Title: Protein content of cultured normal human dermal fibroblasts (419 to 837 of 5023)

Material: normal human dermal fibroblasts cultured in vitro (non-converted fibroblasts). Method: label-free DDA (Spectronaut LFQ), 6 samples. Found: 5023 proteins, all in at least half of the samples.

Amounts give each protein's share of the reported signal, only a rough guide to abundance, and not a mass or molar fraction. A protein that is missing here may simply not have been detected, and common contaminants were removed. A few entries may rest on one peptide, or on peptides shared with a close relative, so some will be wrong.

CORO1C, Coronin-1C  460 ppm
FH, Fumarate hydratase, mitochondrial  460 ppm
PRKAR1A, cAMP-dependent protein kinase type I-alpha regulatory subunit  460 ppm
COPA, Coatomer subunit alpha  460 ppm
PTGES3, Prostaglandin E synthase 3  460 ppm
NPEPPS, Puromycin-sensitive aminopeptidase  460 ppm
DPYSL3, Dihydropyrimidinase-related protein 3  450 ppm
IDH1, Isocitrate dehydrogenase [NADP] cytoplasmic  450 ppm
EEA1, Early endosome antigen 1  450 ppm
MARCKS, Myristoylated alanine-rich C-kinase substrate  450 ppm
THBS1, Thrombospondin-1  450 ppm
PCMT1, Protein-L-isoaspartate(D-aspartate) O-methyltransferase  450 ppm
RPL18, Large ribosomal subunit protein eL18  450 ppm
FDPS, Farnesyl pyrophosphate synthase  440 ppm
PPP1CB, Serine/threonine-protein phosphatase PP1-beta catalytic subunit  440 ppm
CNTNAP1, Contactin-associated protein 1  440 ppm
NSF, Vesicle-fusing ATPase  440 ppm
ELOB, Elongin-B  440 ppm
CSE1L, Exportin-2  440 ppm
GALM, Galactose mutarotase  440 ppm
P4HA1, Prolyl 4-hydroxylase subunit alpha-1  440 ppm
CTSK, Cathepsin K  440 ppm
ST13, Hsc70-interacting protein  440 ppm
LMAN2, Vesicular integral-membrane protein VIP36  440 ppm
MYH10, Myosin-10  440 ppm
UBE2N, Ubiquitin-conjugating enzyme E2 N  440 ppm
GBA1, Lysosomal acid glucosylceramidase  440 ppm
RPL14, Large ribosomal subunit protein eL14  440 ppm
EMILIN1, EMILIN-1  430 ppm
UBE2L3, Ubiquitin-conjugating enzyme E2 L3  430 ppm
HNRNPM, Heterogeneous nuclear ribonucleoprotein M  430 ppm
MTHFD1, C-1-tetrahydrofolate synthase, cytoplasmic  430 ppm
AK1, Adenylate kinase isoenzyme 1  430 ppm
IDH2, Isocitrate dehydrogenase [NADP], mitochondrial  430 ppm
RPS27L, Ribosomal protein eS27-like  430 ppm
SEPTIN9, Septin-9  420 ppm
GFPT1, Glutamine--fructose-6-phosphate aminotransferase [isomerizing] 1  420 ppm
PDLIM7, PDZ and LIM domain protein 7  420 ppm
P4HA2, Prolyl 4-hydroxylase subunit alpha-2  420 ppm
SET, Protein SET  420 ppm
TMED9, Transmembrane emp24 domain-containing protein 9  420 ppm
SDCBP, Syntenin-1  420 ppm
CTSA, Lysosomal protective protein  410 ppm
PSMA6, Proteasome subunit alpha type-6  410 ppm
GSTM2, Glutathione S-transferase Mu 2  410 ppm
CAVIN3, Caveolae-associated protein 3  410 ppm
NIPSNAP2, Protein NipSnap homolog 2  410 ppm
ERP29, Endoplasmic reticulum resident protein 29  410 ppm
COPG1, Coatomer subunit gamma-1  410 ppm
GLO1, Lactoylglutathione lyase  410 ppm
ACADVL, Very long-chain specific acyl-CoA dehydrogenase, mitochondrial  410 ppm
HMOX1, Heme oxygenase 1  410 ppm
CHMP4B, Charged multivesicular body protein 4b  410 ppm
GNS, N-acetylglucosamine-6-sulfatase  410 ppm
TM9SF3, Transmembrane 9 superfamily member 3  410 ppm
ROCK2, Rho-associated protein kinase 2  410 ppm
HSPB6, Heat shock protein beta-6  410 ppm
TMEM43, Transmembrane protein 43  400 ppm
RPL27A, Large ribosomal subunit protein uL15  400 ppm
CPPED1, Serine/threonine-protein phosphatase CPPED1  400 ppm
ETFB, Electron transfer flavoprotein subunit beta  400 ppm
CNDP2, Cytosolic non-specific dipeptidase  400 ppm
MCAM, Cell surface glycoprotein MUC18  400 ppm
PSMB1, Proteasome subunit beta type-1  400 ppm
PSMD11, 26S proteasome non-ATPase regulatory subunit 11  400 ppm
ATP2A2, Sarcoplasmic/endoplasmic reticulum calcium ATPase 2  400 ppm
NAGK, N-acetyl-D-glucosamine kinase  400 ppm
ATIC, Bifunctional purine biosynthesis protein ATIC  400 ppm
S100A16, Protein S100-A16  400 ppm
RPL19, Large ribosomal subunit protein eL19  400 ppm
CS, Citrate synthase, mitochondrial  400 ppm
PSMB3, Proteasome subunit beta type-3  400 ppm
S100A10, Protein S100-A10  400 ppm
PYGB, Glycogen phosphorylase, brain form  390 ppm
SEC23A, Protein transport protein Sec23A  390 ppm
PTGR2, Prostaglandin reductase 2  390 ppm
ARF3/ARF1, ADP-ribosylation factor 3  390 ppm
MAPK1, Mitogen-activated protein kinase 1  390 ppm
TPD52L2, Tumor protein D54  390 ppm
ATP6V0D1, V-type proton ATPase subunit d 1  390 ppm
TLN2, Talin-2  390 ppm
RPS12, Small ribosomal subunit protein eS12  390 ppm
DDT, D-dopachrome decarboxylase  390 ppm
SRI, Sorcin  390 ppm
TARDBP, TAR DNA-binding protein 43  390 ppm
LRPAP1, Alpha-2-macroglobulin receptor-associated protein  390 ppm
SAR1A, Small COPII coat GTPase SAR1A  380 ppm
HNRNPR, Heterogeneous nuclear ribonucleoprotein R  380 ppm
EPRS1, Bifunctional glutamate/proline--tRNA ligase  380 ppm
PGRMC2, Membrane-associated progesterone receptor component 2  380 ppm
NQO1, NAD(P)H dehydrogenase [quinone] 1  380 ppm
UBE4B, Ubiquitin conjugation factor E4 B  380 ppm
RPL23, Large ribosomal subunit protein uL14  380 ppm
ARPC5, Actin-related protein 2/3 complex subunit 5  380 ppm
MT-CO2, Cytochrome c oxidase subunit 2  380 ppm
NDUFV1, NADH dehydrogenase [ubiquinone] flavoprotein 1, mitochondrial  380 ppm
SQOR, Sulfide:quinone oxidoreductase, mitochondrial  380 ppm
HMGB1, High mobility group protein B1  380 ppm
ARHGEF10, Rho guanine nucleotide exchange factor 10  380 ppm
ITGA2, Integrin alpha-2  380 ppm
SH3BGRL3, SH3 domain-binding glutamic acid-rich-like protein 3  380 ppm
G3BP1, Ras GTPase-activating protein-binding protein 1  370 ppm
MANF, Mesencephalic astrocyte-derived neurotrophic factor  370 ppm
SSR1, Translocon-associated protein subunit alpha  370 ppm
HDLBP, High density lipoprotein binding protein  370 ppm
RPL31, Large ribosomal subunit protein eL31  370 ppm
PSME2, Proteasome activator complex subunit 2  370 ppm
RPL13, Large ribosomal subunit protein eL13  370 ppm
TUFM, Elongation factor Tu, mitochondrial  370 ppm
RPS10-NUDT3, diphosphoinositol-polyphosphate diphosphatase  370 ppm
RPL21, Large ribosomal subunit protein eL21  360 ppm
RPS21, Small ribosomal subunit protein eS21  360 ppm
FABP3, Fatty acid-binding protein, heart  360 ppm
RAB10, Ras-related protein Rab-10  360 ppm
YWHAH, 14-3-3 protein eta  360 ppm
MTPN, Myotrophin  360 ppm
ILF3, Interleukin enhancer-binding factor 3  360 ppm
HSPA4, Heat shock 70 kDa protein 4  360 ppm
PPA2, Inorganic pyrophosphatase 2, mitochondrial  360 ppm
RPL27, Large ribosomal subunit protein eL27  360 ppm
CAPG, Macrophage-capping protein  360 ppm
RAP2B, Ras-related protein Rap-2b  360 ppm
ARL8A, ADP-ribosylation factor-like protein 8A  360 ppm
DLST, Dihydrolipoyllysine-residue succinyltransferase component of 2-oxoglutarate dehydrogenase complex, mitochondrial  350 ppm
MAP1A, Microtubule-associated protein 1A  350 ppm
ACTR1A, Alpha-centractin  350 ppm
PSME1, Proteasome activator complex subunit 1  350 ppm
NUCB2, Nucleobindin-2  350 ppm
CAST, Calpastatin  350 ppm
PRMT5, Protein arginine N-methyltransferase 5  350 ppm
ARCN1, Coatomer subunit delta  350 ppm
APOE, Apolipoprotein E  350 ppm
RHOA, Transforming protein RhoA  350 ppm
NUP107, Nuclear pore complex protein Nup107  350 ppm
GSPT1, Eukaryotic peptide chain release factor GTP-binding subunit ERF3A  350 ppm
SSBP1, Single-stranded DNA-binding protein, mitochondrial  350 ppm
NAP1L4, Nucleosome assembly protein 1-like 4  350 ppm
NAPA, Alpha-soluble NSF attachment protein  350 ppm
RPS14, Small ribosomal subunit protein uS11  350 ppm
ARF4, ADP ribosylation factor 4  350 ppm
ISLR, Immunoglobulin superfamily containing leucine-rich repeat protein  340 ppm
LMO7, LIM domain 7  340 ppm
YBX1, Y-box-binding protein 1  340 ppm
ESD, S-formylglutathione hydrolase  340 ppm
KIF5B, Kinesin-1 heavy chain  340 ppm
ATP6V0A1, V-type proton ATPase 116 kDa subunit a 1  340 ppm
CNN1, Calponin-1  340 ppm
MAPK3, Mitogen-activated protein kinase 3  340 ppm
MACF1, Microtubule actin crosslinking factor 1  340 ppm
ARL6IP5, PRA1 family protein 3  340 ppm
ESYT1, Extended synaptotagmin-1  340 ppm
EIF3I, Eukaryotic translation initiation factor 3 subunit I  330 ppm
SUGT1, Protein SGT1 homolog  330 ppm
RPS5, Small ribosomal subunit protein uS7  330 ppm
NPTN, Neuroplastin  330 ppm
CCT7, T-complex protein 1 subunit eta  330 ppm
FAM114A1, Protein NOXP20  330 ppm
TCP1, T-complex protein 1 subunit alpha  330 ppm
COMT, Catechol O-methyltransferase  330 ppm
RRM1, Ribonucleoside-diphosphate reductase large subunit  330 ppm
CAPN1, Calpain-1 catalytic subunit  320 ppm
MRPS25, Small ribosomal subunit protein mS25  320 ppm
RPL22, Large ribosomal subunit protein eL22  320 ppm
RANBP1, Ran-specific GTPase-activating protein  320 ppm
PSMA4, Proteasome subunit alpha type-4  320 ppm
LIMA1, LIM domain and actin-binding protein 1  320 ppm
MYL9, Myosin regulatory light polypeptide 9  320 ppm
MGAT1, Alpha-1,3-mannosyl-glycoprotein 2-beta-N-acetylglucosaminyltransferase  320 ppm
FKBP3, Peptidyl-prolyl cis-trans isomerase FKBP3  320 ppm
ATP1B3, Sodium/potassium-transporting ATPase subunit beta-3  310 ppm
CSRP2, Cysteine and glycine-rich protein 2  310 ppm
XRCC6, X-ray repair cross-complementing protein 6  310 ppm
CFL2, Cofilin-2  310 ppm
GRHPR, Glyoxylate reductase/hydroxypyruvate reductase  310 ppm
CKB, Creatine kinase B-type  310 ppm
SEC13, Protein SEC13 homolog  310 ppm
ALDOC, Fructose-bisphosphate aldolase C  310 ppm
FBXO30, F-box only protein 30  310 ppm
AARS1, Alanine--tRNA ligase, cytoplasmic  310 ppm
ACAT1, Acetyl-CoA acetyltransferase, mitochondrial  310 ppm
WFS1, Wolframin  310 ppm
HYOU1, Hypoxia up-regulated protein 1  310 ppm
PSMC5, 26S proteasome regulatory subunit 8  310 ppm
IAH1, Isoamyl acetate-hydrolyzing esterase 1 homolog  310 ppm
REEP5, Receptor expression-enhancing protein 5  310 ppm
RPS28, Small ribosomal subunit protein eS28  310 ppm
RPL24, Large ribosomal subunit protein eL24  310 ppm
SH3BGRL, Adapter SH3BGRL  310 ppm
ABHD14B, Putative protein-lysine deacylase ABHD14B  310 ppm
NARS1, Asparagine--tRNA ligase, cytoplasmic  310 ppm
SNRPGP15/SNRPG, Putative small nuclear ribonucleoprotein G-like protein 15  310 ppm
PSMD13, 26S proteasome non-ATPase regulatory subunit 13  310 ppm
CAND1, Cullin-associated NEDD8-dissociated protein 1  310 ppm
SLC25A24, Mitochondrial adenyl nucleotide antiporter SLC25A24  300 ppm
DBN1, Drebrin  300 ppm
NUCB1, Nucleobindin-1  300 ppm
RSU1, Ras suppressor protein 1  300 ppm
STRAP, Serine-threonine kinase receptor-associated protein  300 ppm
TSC22D4, TSC22 domain family protein 4  300 ppm
NONO, Non-POU domain-containing octamer-binding protein  300 ppm
TAOK3, Serine/threonine-protein kinase TAO3  300 ppm
ERGIC1, Endoplasmic reticulum-Golgi intermediate compartment protein 1  300 ppm
GCN1, Stalled ribosome sensor GCN1  300 ppm
EFTUD2, 116 kDa U5 small nuclear ribonucleoprotein component  300 ppm
COPB2, Coatomer subunit beta'  300 ppm
DAG1, Dystroglycan 1  300 ppm
BCAP31, B-cell receptor-associated protein 31  300 ppm
DNAJB11, DnaJ homolog subfamily B member 11  300 ppm
RPL34, Large ribosomal subunit protein eL34  290 ppm
UFM1, Ubiquitin-fold modifier 1  290 ppm
BSG, Basigin  290 ppm
MYDGF, Myeloid-derived growth factor  290 ppm
PGLS, 6-phosphogluconolactonase  290 ppm
SH2D4A, SH2 domain-containing protein 4A  290 ppm
PLBD2, Putative phospholipase B-like 2  290 ppm
CNP, 2',3'-cyclic-nucleotide 3'-phosphodiesterase  290 ppm
PTBP1, Polypyrimidine tract-binding protein 1  290 ppm
STMN1, Stathmin  290 ppm
CSRP1, Cysteine and glycine-rich protein 1  290 ppm
CD99, CD99 antigen  290 ppm
KRR1, KRR1 small subunit processome component homolog  290 ppm
ALDH18A1, Delta-1-pyrroline-5-carboxylate synthase  290 ppm
SLC25A1, Tricarboxylate transport protein, mitochondrial  290 ppm
VPS26A, Vacuolar protein sorting-associated protein 26A  290 ppm
DYNC1LI2, Cytoplasmic dynein 1 light intermediate chain 2  290 ppm
NACA, Nascent polypeptide-associated complex subunit alpha, muscle-specific form  290 ppm
LMNB2, Lamin-B2  290 ppm
TMX3, Protein disulfide-isomerase TMX3  290 ppm
MESD, LRP chaperone MESD  290 ppm
GLTP, Glycolipid transfer protein  290 ppm
ACO2, Aconitate hydratase, mitochondrial  290 ppm
PDIA5, Protein disulfide-isomerase A5  290 ppm
SCIN, Scinderin  290 ppm
TOP1, DNA topoisomerase 1  290 ppm
ATP6V1C1, V-type proton ATPase subunit C 1  290 ppm
RAB2A, Ras-related protein Rab-2A  280 ppm
IFITM3, Interferon-induced transmembrane protein 3  280 ppm
POSTN, Periostin  280 ppm
EIF3M, Eukaryotic translation initiation factor 3 subunit M  280 ppm
TUBA3E, Tubulin alpha-3E chain  280 ppm
FAM20B, Glycosaminoglycan xylosylkinase  280 ppm
NFASC, Neurofascin  280 ppm
LAP3, Cytosol aminopeptidase  280 ppm
GSTM3, Glutathione S-transferase Mu 3  280 ppm
EPS15L1, Epidermal growth factor receptor substrate 15-like 1  280 ppm
NPC1, NPC intracellular cholesterol transporter 1  280 ppm
EIF4H, Eukaryotic translation initiation factor 4H  280 ppm
NUDT5, ADP-sugar pyrophosphatase  280 ppm
PYGL, Glycogen phosphorylase, liver form  280 ppm
SCRN1, Secernin-1  280 ppm
BANF1, Barrier-to-autointegration factor  280 ppm
PSMB4, Proteasome subunit beta type-4  280 ppm
PSMB6, Proteasome subunit beta type-6  280 ppm
ACTR10, Actin-related protein 10  280 ppm
SUCLA2, Succinate--CoA ligase  280 ppm
TRIM25, E3 ubiquitin/ISG15 ligase TRIM25  280 ppm
SNX2, Sorting nexin-2  280 ppm
TSPO, Translocator protein  280 ppm
CLPTM1, Putative lipid scramblase CLPTM1  280 ppm
GLB1, Beta-galactosidase  280 ppm
CYB5B, Cytochrome b5 type B  280 ppm
SERPINB2, Plasminogen activator inhibitor 2  280 ppm
PSMC2, 26S proteasome regulatory subunit 7  280 ppm
DDX1, ATP-dependent RNA helicase DDX1  280 ppm
ATP5PF, ATP synthase peripheral stalk subunit F6, mitochondrial  280 ppm
STOM, Stomatin  280 ppm
PSMB5, Proteasome subunit beta type-5  280 ppm
STT3A, Dolichyl-diphosphooligosaccharide--protein glycosyltransferase subunit STT3A  270 ppm
ATP2B1, Plasma membrane calcium-transporting ATPase 1  270 ppm
RAB14, Ras-related protein Rab-14  270 ppm
SNX9, Sorting nexin-9  270 ppm
TRPV2, Transient receptor potential cation channel subfamily V member 2  270 ppm
ATP6V1E1, V-type proton ATPase subunit E 1  270 ppm
SH3GL1, Endophilin-A2  270 ppm
SUCLG2, Succinate--CoA ligase [GDP-forming] subunit beta, mitochondrial  270 ppm
RTCB, RNA-splicing ligase RtcB homolog  270 ppm
SSR4, Translocon-associated protein subunit delta  270 ppm
GYG1, Glycogenin-1  270 ppm
NPEPL1, Probable aminopeptidase NPEPL1  270 ppm
GNB1, Guanine nucleotide-binding protein G(I)/G(S)/G(T) subunit beta-1  270 ppm
PALM2AKAP2, PALM2-AKAP2 fusion protein  270 ppm
EIF1AX, Eukaryotic translation initiation factor 1A, X-chromosomal  270 ppm
DDX3X, RNA helicase  270 ppm
ELOC, Elongin-C  270 ppm
PDLIM1, PDZ and LIM domain protein 1  270 ppm
LRPPRC, Leucine-rich PPR motif-containing protein, mitochondrial  270 ppm
BCL2L13, Bcl-2-like protein 13  270 ppm
CD81, CD81 antigen  270 ppm
UBAC2, Ubiquitin-associated domain-containing protein 2  270 ppm
ATL2, Atlastin-2  270 ppm
TFRC, Transferrin receptor protein 1  270 ppm
PWP1, Periodic tryptophan protein 1 homolog  270 ppm
APRT, Adenine phosphoribosyltransferase  270 ppm
ATP5PB, ATP synthase peripheral stalk subunit b, mitochondrial  270 ppm
SNX6, Sorting nexin-6  270 ppm
ANXA7, Annexin A7  270 ppm
ATP5PD, ATP synthase peripheral stalk subunit d, mitochondrial  270 ppm
UCHL3, Ubiquitin carboxyl-terminal hydrolase isozyme L3  270 ppm
GNAI2, Guanine nucleotide-binding protein G(i) subunit alpha-2  270 ppm
VAPA, Vesicle-associated membrane protein-associated protein A  270 ppm
HNRNPDL, Heterogeneous nuclear ribonucleoprotein D-like  270 ppm
EPDR1, Mammalian ependymin-related protein 1  270 ppm
ALDH9A1, 4-trimethylaminobutyraldehyde dehydrogenase  270 ppm
TUBA4A, Tubulin alpha-4A chain  270 ppm
PDP1, [Pyruvate dehydrogenase [acetyl-transferring]]-phosphatase 1, mitochondrial  260 ppm
RBMX, RNA-binding motif protein, X chromosome  260 ppm
DOCK7, Dedicator of cytokinesis protein 7  260 ppm
OTUB1, Ubiquitin thioesterase OTUB1  260 ppm
HSD17B12, Very-long-chain 3-oxoacyl-CoA reductase  260 ppm
TAF15, TATA-binding protein-associated factor 2N  260 ppm
LIN7C, Protein lin-7 homolog C  260 ppm
MCFD2, Multiple coagulation factor deficiency protein 2  260 ppm
DDAH1, N(G),N(G)-dimethylarginine dimethylaminohydrolase 1  260 ppm
PAICS, Bifunctional phosphoribosylaminoimidazole carboxylase/phosphoribosylaminoimidazole succinocarboxamide synthetase  260 ppm
RPL13A, Large ribosomal subunit protein uL13  260 ppm
PPA1, Inorganic pyrophosphatase  260 ppm
ZC3H7B, Zinc finger CCCH domain-containing protein 7B  260 ppm
GSTK1, Glutathione S-transferase kappa 1  260 ppm
GPC1, Glypican-1  260 ppm
CYB5R1, NADH-cytochrome b5 reductase 1  260 ppm
SQLE, Squalene monooxygenase  260 ppm
DCAF7, DDB1- and CUL4-associated factor 7  260 ppm
PACSIN3, Protein kinase C and casein kinase substrate in neurons protein 3  260 ppm
RETSAT, All-trans-retinol 13,14-reductase  260 ppm
EIF3A, Eukaryotic translation initiation factor 3 subunit A  260 ppm
TXNDC17, Thioredoxin domain-containing protein 17  260 ppm
TMEM119, Transmembrane protein 119  260 ppm
HNRNPF, Heterogeneous nuclear ribonucleoprotein F  250 ppm
TTN, Titin  250 ppm
RCN2, Reticulocalbin-2  250 ppm
CDC34, Ubiquitin-conjugating enzyme E2 R1  250 ppm
PSMA2, Proteasome subunit alpha type-2  250 ppm
ACAP2, Arf-GAP with coiled-coil, ANK repeat and PH domain-containing protein 2  250 ppm
GM2A, Ganglioside GM2 activator  250 ppm
PLOD1, Procollagen-lysine,2-oxoglutarate 5-dioxygenase 1  250 ppm
REXO2, Oligoribonuclease, mitochondrial  250 ppm
MRC2, C-type mannose receptor 2  250 ppm
AK3, GTP:AMP phosphotransferase AK3, mitochondrial  250 ppm
STRN4, Striatin-4  250 ppm
TM9SF2, Transmembrane 9 superfamily member 2  250 ppm
DUSP3, Dual specificity protein phosphatase 3  250 ppm
PRPF6, Pre-mRNA-processing factor 6  250 ppm
DARS1, Aspartate--tRNA ligase, cytoplasmic  250 ppm
COL1A1, Collagen alpha-1(I) chain  250 ppm
OAT, Ornithine aminotransferase, mitochondrial  250 ppm
CORO1B, Coronin-1B  250 ppm
EDC3, Enhancer of mRNA-decapping protein 3  250 ppm
XRCC5, X-ray repair cross-complementing protein 5  250 ppm
CARS1, Cysteine--tRNA ligase, cytoplasmic  250 ppm
UQCRC1, Cytochrome b-c1 complex subunit 1, mitochondrial  250 ppm
DDB1, DNA damage-binding protein 1  250 ppm
TNPO1, Transportin-1  250 ppm
DDX17, Probable ATP-dependent RNA helicase DDX17  250 ppm
CRIP2, Cysteine-rich protein 2  250 ppm
DYNLL2, Dynein light chain 2, cytoplasmic  250 ppm
STAM, Signal transducing adapter molecule 1  250 ppm
HDGF, Hepatoma-derived growth factor  250 ppm
AP2S1, AP-2 complex subunit sigma  250 ppm
ETFA, Electron transfer flavoprotein subunit alpha, mitochondrial  250 ppm
FBLN1, Fibulin-1  250 ppm
CDC37, Hsp90 co-chaperone Cdc37  250 ppm
NOMO3/NOMO2, BOS complex subunit NOMO3  250 ppm
OGDH, 2-oxoglutarate dehydrogenase complex component E1  240 ppm
DYNLRB1, Dynein light chain roadblock-type 1  240 ppm
QARS1, Glutamine--tRNA ligase  240 ppm
PPP1R12A, Protein phosphatase 1 regulatory subunit 12A  240 ppm
ITM2B, Integral membrane protein 2B  240 ppm
CUTA, Protein CutA  240 ppm
HM13, Signal peptide peptidase  240 ppm
DERL1, Derlin-1  240 ppm
AKR7A2, Aflatoxin B1 aldehyde reductase member 2  240 ppm
SARS1, Serine--tRNA ligase, cytoplasmic  240 ppm
LSS, Lanosterol synthase  240 ppm
GNAS, Guanine nucleotide-binding protein G(s) subunit alpha isoforms short  240 ppm
VAMP2, Vesicle-associated membrane protein 2  240 ppm
THUMPD1, THUMP domain-containing protein 1  240 ppm
RPL9, Large ribosomal subunit protein uL6  240 ppm
PHB2, Prohibitin-2  240 ppm
MFGE8, Lactadherin  240 ppm
IMMT, MICOS complex subunit MIC60  240 ppm
UGGT1, UDP-glucose:glycoprotein glucosyltransferase 1  240 ppm
HLA-A, HLA class I histocompatibility antigen, A alpha chain  240 ppm
LAMTOR1, Ragulator complex protein LAMTOR1  240 ppm
CARHSP1, Calcium-regulated heat-stable protein 1  240 ppm
ATOX1, Copper transport protein ATOX1  240 ppm
VPS28, Vacuolar protein sorting-associated protein 28 homolog  240 ppm
TWF2, Twinfilin-2  240 ppm
USP14, Ubiquitin carboxyl-terminal hydrolase 14  240 ppm
MAPRE1, Microtubule-associated protein RP/EB family member 1  240 ppm
ERLIN1, Erlin-1  230 ppm
CEP41, Centrosomal protein of 41 kDa  230 ppm
DHCR7, 7-dehydrocholesterol reductase  230 ppm
PSMC6, 26S proteasome regulatory subunit 10B  230 ppm
FKBP2, Peptidyl-prolyl cis-trans isomerase FKBP2  230 ppm
COX5B, Cytochrome c oxidase subunit 5B, mitochondrial  230 ppm
CRKL, Crk-like protein  230 ppm
TECR, Very-long-chain enoyl-CoA reductase  230 ppm
ASL, Argininosuccinate lyase  230 ppm
PPP1R7, Protein phosphatase 1 regulatory subunit 7  230 ppm
TCIRG1, V-type proton ATPase 116 kDa subunit a 3  230 ppm
PHPT1, 14 kDa phosphohistidine phosphatase  230 ppm
SMC2, Structural maintenance of chromosomes protein 2  230 ppm
RNPEP, Aminopeptidase B  230 ppm
AKR1A1, Aldo-keto reductase family 1 member A1  230 ppm
PTPN1, Tyrosine-protein phosphatase non-receptor type 1  230 ppm
FLOT2, Flotillin-2  230 ppm
KGD4, Alpha-ketoglutarate dehydrogenase component 4  230 ppm
ILF2, Interleukin enhancer-binding factor 2  230 ppm
GPX1, Glutathione peroxidase 1  230 ppm
PSMC3, 26S proteasome regulatory subunit 6A  230 ppm
C1QBP, Complement component 1 Q subcomponent-binding protein, mitochondrial  230 ppm
PEF1, Peflin  230 ppm
CTSZ, Cathepsin Z  230 ppm
CNN3, Calponin-3  230 ppm
CSNK2A1, Casein kinase II subunit alpha  230 ppm
ME1, NADP-dependent malic enzyme  230 ppm
ZPR1, Zinc finger protein ZPR1  230 ppm
EZR, Ezrin  230 ppm
TRADD, Tumor necrosis factor receptor type 1-associated DEATH domain protein  230 ppm